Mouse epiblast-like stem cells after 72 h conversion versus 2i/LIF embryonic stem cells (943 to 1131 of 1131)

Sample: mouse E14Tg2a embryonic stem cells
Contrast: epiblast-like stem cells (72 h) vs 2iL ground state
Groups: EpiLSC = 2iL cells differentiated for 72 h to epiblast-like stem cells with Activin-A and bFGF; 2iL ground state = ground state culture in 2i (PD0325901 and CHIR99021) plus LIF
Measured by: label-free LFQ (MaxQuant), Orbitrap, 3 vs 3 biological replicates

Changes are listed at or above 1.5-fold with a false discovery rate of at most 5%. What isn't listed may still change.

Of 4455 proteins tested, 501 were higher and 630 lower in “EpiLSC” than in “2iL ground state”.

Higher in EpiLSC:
Lsg1 [Q3UM18] | 1.5-fold, 3/3 agree
Ppp1r14b [Q62084] | 1.5-fold, 3/3 agree
Msto1 [Q2YDW2] | 1.5-fold, 3/3 agree
Trmt5 [Q9D0C4] | 1.5-fold, 3/3 agree
Dimt1 [Q9D0D4] | 1.5-fold, 3/3 agree
Imp4 [Q8VHZ7] | 1.5-fold, 3/3 agree
Znf281 [Q99LI5] | 1.5-fold, 3/3 agree
Dnaaf5 [B9EJR8] | 1.5-fold, 3/3 agree
Mrpl53 [Q9D1H8] | 1.5-fold, 3/3 agree
Armc6 [Q8BNU0] | 1.5-fold, 3/3 agree
Cdh1 [P09803] | 1.5-fold, 3/3 agree
Atxn2 [O70305] | 1.5-fold, 3/3 agree
Mfsd10 [Q9D2V8] | 1.5-fold, 3/3 agree
Rad50 [P70388] | 1.5-fold, 3/3 agree
Sfn [O70456] | 1.5-fold, 3/3 agree
Brms1l [Q3U1T3] | 1.5-fold, 3/3 agree
Tia1 [P52912] | 1.5-fold, 3/3 agree
Szrd1 [Q6NXN1] | 1.5-fold, 3/3 agree
Me2 [Q99KE1] | 1.5-fold, 3/3 agree
Ccz1 [Q8C1Y8] | 1.5-fold, 3/3 agree
Gab1 [Q9QYY0] | 1.5-fold, 3/3 agree
Ubqln2 [Q9QZM0] | 1.5-fold, 3/3 agree
Tsg101 [Q61187] | 1.5-fold, 3/3 agree
Trappc13 [Q3TIR1] | 1.5-fold, 3/3 agree
Fip1l1 [Q9D824] | 1.5-fold, 3/3 agree
Ecd [Q9CS74] | 1.5-fold, 3/3 agree
Herc1 [E9PZP8] | 1.5-fold, 3/3 agree
Prkrip1 [Q9CWV6] | 1.5-fold, 3/3 agree
Cox6a1 [P43024] | 1.5-fold, 3/3 agree
Nup43 [P59235] | 1.5-fold, 3/3 agree
Gldc [Q91W43] | 1.5-fold, 3/3 agree
Tcf20 [Q9EPQ8] | 1.5-fold, 3/3 agree
Smarcd1 [Q61466] | 1.5-fold, 3/3 agree
Chp1 [P61022] | 1.5-fold, 3/3 agree
Stk4 [Q9JI11] | 1.5-fold, 3/3 agree
Smarcb1 [Q9Z0H3] | 1.5-fold, 3/3 agree
Wdr12 [Q9JJA4] | 1.5-fold, 3/3 agree
Tet1 [Q3URK3] | 1.5-fold, 3/3 agree
Anxa1 [P10107] | 1.5-fold, 3/3 agree
Usp47 [Q8BY87] | 1.5-fold, 3/3 agree
Mkrn1 [Q9QXP6] | 1.5-fold, 3/3 agree

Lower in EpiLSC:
Smyd3 [Q9CWR2] | 1.7-fold, 3/3 agree
Pgd [Q9DCD0] | 1.7-fold, 3/3 agree
Terf1 [P70371] | 1.7-fold, 3/3 agree
Gaa [P70699] | 1.7-fold, 3/3 agree
Mme [Q61391] | 1.7-fold, 3/3 agree
Twf1 [Q91YR1] | 1.7-fold, 3/3 agree
Lpcat3 [Q91V01] | 1.7-fold, 3/3 agree
Calu [O35887] | 1.7-fold, 3/3 agree
Mrps21 [P58059] | 1.7-fold, 2/2 agree
Tut1 [Q8R3F9] | 1.7-fold, 3/3 agree
Ugdh [O70475] | 1.6-fold, 3/3 agree
Pygb [Q8CI94] | 1.6-fold, 3/3 agree
Asph [Q8BSY0] | 1.6-fold, 3/3 agree
Cirbp [P60824] | 1.6-fold, 3/3 agree
Aldh6a1 [Q9EQ20] | 1.6-fold, 3/3 agree
Dbi [P31786] | 1.6-fold, 3/3 agree
Acap2 [Q6ZQK5] | 1.6-fold, 3/3 agree
Acbd3 [Q8BMP6] | 1.6-fold, 3/3 agree
Usp48 [Q3V0C5] | 1.6-fold, 3/3 agree
Vac14 [Q80WQ2] | 1.6-fold, 3/3 agree
Rab8a [P55258] | 1.6-fold, 3/3 agree
Helb [Q6NVF4] | 1.6-fold, 3/3 agree
Ankrd10 [Q99LW0] | 1.6-fold, 3/3 agree
Terf2 [O35144] | 1.6-fold, 3/3 agree
Necap2 [Q9D1J1] | 1.6-fold, 3/3 agree
Slc25a1 [Q8JZU2] | 1.6-fold, 3/3 agree
Srpk2 [O54781] | 1.6-fold, 3/3 agree
Sdf2l1 [Q9ESP1] | 1.6-fold, 3/3 agree
Tbl1xr1 [Q8BHJ5] | 1.6-fold, 3/3 agree
Mpdu1 [Q9R0Q9] | 1.6-fold, 3/3 agree
Slc11a2 [P49282] | 1.6-fold, 2/2 agree
Tle3 [Q08122] | 1.6-fold, 3/3 agree
Npepl1 [Q6NSR8] | 1.6-fold, 3/3 agree
Setd6 [Q9CWY3] | 1.6-fold, 3/3 agree
Commd4 [Q9CQ02] | 1.6-fold, 2/2 agree
Csnk2b [P67871] | 1.6-fold, 3/3 agree
Tpp1 [O89023] | 1.6-fold, 3/3 agree
Mrps2 [Q924T2] | 1.6-fold, 3/3 agree
Brca1 [P48754] | 1.6-fold, 3/3 agree
Pepd [Q11136] | 1.6-fold, 3/3 agree
Ncbp3 [Q8BZR9] | 1.6-fold, 3/3 agree
Dock5 [B2RY04] | 1.6-fold, 3/3 agree
Use1 [Q9CQ56] | 1.6-fold, 3/3 agree
Spryd4 [Q91WK1] | 1.6-fold, 3/3 agree
Ptms [Q9D0J8] | 1.6-fold, 3/3 agree
Ndufa11 [Q9D8B4] | 1.6-fold, 3/3 agree
Hmgcl [P38060] | 1.6-fold, 3/3 agree
Vti1b [O88384] | 1.6-fold, 3/3 agree
Plekhf1 [Q3TB82] | 1.6-fold, 3/3 agree
Eml2 [Q7TNG5] | 1.6-fold, 3/3 agree
Gpn3 [Q9D3W4] | 1.6-fold, 3/3 agree
Akap1 [O08715] | 1.6-fold, 3/3 agree
Hibadh [Q99L13] | 1.6-fold, 3/3 agree
Naxe [Q8K4Z3] | 1.6-fold, 3/3 agree
Slc25a10 [Q9QZD8] | 1.6-fold, 3/3 agree
Decr1 [Q9CQ62] | 1.6-fold, 3/3 agree
Cyc1 [Q9D0M3] | 1.6-fold, 3/3 agree
Dab2ip [Q3UHC7] | 1.6-fold, 3/3 agree
Sec23a [Q01405] | 1.6-fold, 3/3 agree
Gsta4 [P24472] | 1.6-fold, 3/3 agree
Esco2 [Q8CIB9] | 1.6-fold, 3/3 agree
Srrm1 [Q52KI8] | 1.6-fold, 3/3 agree
Acsl3 [Q9CZW4] | 1.6-fold, 3/3 agree
Ndufa7 [Q9Z1P6] | 1.6-fold, 3/3 agree
Nup62cl [A2AG10] | 1.6-fold, 3/3 agree
Impa1 [O55023] | 1.6-fold, 3/3 agree
Sumf2 [Q8BPG6] | 1.6-fold, 3/3 agree
Adgre5 [Q9Z0M6] | 1.6-fold, 3/3 agree
Nol12 [Q8BG17] | 1.6-fold, 2/2 agree
Scamp2 [Q9ERN0] | 1.6-fold, 3/3 agree
Ergic3 [Q9CQE7] | 1.6-fold, 3/3 agree
Abi1 [Q8CBW3] | 1.6-fold, 3/3 agree
Fhl1 [P97447] | 1.6-fold, 3/3 agree
Hgs [Q99LI8] | 1.6-fold, 3/3 agree
Acp6 [Q8BP40] | 1.6-fold, 3/3 agree
Dnajc10 [Q9DC23] | 1.6-fold, 3/3 agree
Myo1b [P46735] | 1.6-fold, 3/3 agree
Arpc3 [Q9JM76] | 1.6-fold, 3/3 agree
Cryz [P47199] | 1.6-fold, 3/3 agree
Prkag1 [O54950] | 1.6-fold, 3/3 agree
Aak1 [Q3UHJ0] | 1.6-fold, 3/3 agree
Eps15 [P42567] | 1.6-fold, 3/3 agree
Pmm2 [Q9Z2M7] | 1.6-fold, 3/3 agree
Mrpl43 [Q99N89] | 1.6-fold, 3/3 agree
Uggt1 [Q6P5E4] | 1.6-fold, 3/3 agree
Nop10 [Q9CQS2] | 1.6-fold, 3/3 agree
Cnot11 [Q9CWN7] | 1.6-fold, 3/3 agree
Cog6 [Q8R3I3] | 1.6-fold, 3/3 agree
Commd1 [Q8K4M5] | 1.6-fold, 3/3 agree
Rnaseh2a [Q9CWY8] | 1.6-fold, 3/3 agree
Crip1 [P63254] | 1.6-fold, 3/3 agree
Aco2 [Q99KI0] | 1.6-fold, 3/3 agree
Thap11 [Q9JJD0] | 1.6-fold, 3/3 agree
Coq6 [Q8R1S0] | 1.6-fold, 3/3 agree
Dolpp1 [Q9JMF7] | 1.6-fold, 2/2 agree
Ech1 [O35459] | 1.6-fold, 3/3 agree
Irf2bpl [Q8K3X4] | 1.6-fold, 3/3 agree
Raver1 [Q9CW46] | 1.6-fold, 3/3 agree
Hmces [Q8R1M0] | 1.6-fold, 3/3 agree
Tpd52l1 [O54818] | 1.6-fold, 3/3 agree
Ublcp1 [Q8BGR9] | 1.6-fold, 3/3 agree
Ankhd1 [E9PUR0] | 1.6-fold, 3/3 agree
Mettl5 [Q8K1A0] | 1.6-fold, 2/2 agree
Baiap2 [Q8BKX1] | 1.5-fold, 3/3 agree
Scfd1 [Q8BRF7] | 1.5-fold, 3/3 agree
Brd9 [Q3UQU0] | 1.5-fold, 3/3 agree
Acot9/Acot10 [Q9R0X4] | 1.5-fold, 3/3 agree
Sod2 [P09671] | 1.5-fold, 3/3 agree
Taf7 [Q9R1C0] | 1.5-fold, 3/3 agree
Gng5 [Q80SZ7] | 1.5-fold, 3/3 agree
Ivd [Q9JHI5] | 1.5-fold, 3/3 agree
Slc1a5 [P51912] | 1.5-fold, 3/3 agree
Tbl2 [Q9R099] | 1.5-fold, 3/3 agree
Pus1 [Q9WU56] | 1.5-fold, 3/3 agree
Cdc45 [Q9Z1X9] | 1.5-fold, 3/3 agree
Esyt1 [Q3U7R1] | 1.5-fold, 3/3 agree
Fkbp3 [Q62446] | 1.5-fold, 3/3 agree
Spcs2 [Q9CYN2] | 1.5-fold, 3/3 agree
Gpi [P06745] | 1.5-fold, 3/3 agree
Atp6v0a1 [Q9Z1G4] | 1.5-fold, 3/3 agree
Ctcf [Q61164] | 1.5-fold, 3/3 agree
Suz12 [Q80U70] | 1.5-fold, 3/3 agree
Dcaf7 [P61963] | 1.5-fold, 3/3 agree
Atad2b [E9Q166] | 1.5-fold, 2/2 agree
Sdha [Q8K2B3] | 1.5-fold, 3/3 agree
Rrp8 [Q9DB85] | 1.5-fold, 3/3 agree
Colgalt1 [Q8K297] | 1.5-fold, 3/3 agree
Qars1 [Q8BML9] | 1.5-fold, 3/3 agree
Dcxr [Q91X52] | 1.5-fold, 3/3 agree
Nisch [Q80TM9] | 1.5-fold, 3/3 agree
Spag7 [Q7TNE3] | 1.5-fold, 3/3 agree
Galnt7 [Q80VA0] | 1.5-fold, 3/3 agree
Atxn3 [Q9CVD2] | 1.5-fold, 3/3 agree
Ahnak [E9Q616] | 1.5-fold, 3/3 agree
Arpc1b [Q9WV32] | 1.5-fold, 3/3 agree
Gnpda1 [O88958] | 1.5-fold, 3/3 agree
Edf1 [Q9JMG1] | 1.5-fold, 3/3 agree
Sec14l1 [A8Y5H7] | 1.5-fold, 3/3 agree
Wiz [O88286] | 1.5-fold, 3/3 agree
Erlin2 [Q8BFZ9] | 1.5-fold, 3/3 agree
Gorasp2 [Q99JX3] | 1.5-fold, 3/3 agree
H1-0 [P10922] | 1.5-fold, 3/3 agree
Pcca [Q91ZA3] | 1.5-fold, 3/3 agree
Hdhd5 [Q91WM2] | 1.5-fold, 2/2 agree
Ak1 [Q9R0Y5] | 1.5-fold, 3/3 agree
H1-2 [P15864] | 1.5-fold, 3/3 agree
Tkfc [Q8VC30] | 1.5-fold, 3/3 agree
Xrn2 [Q9DBR1] | 1.5-fold, 3/3 agree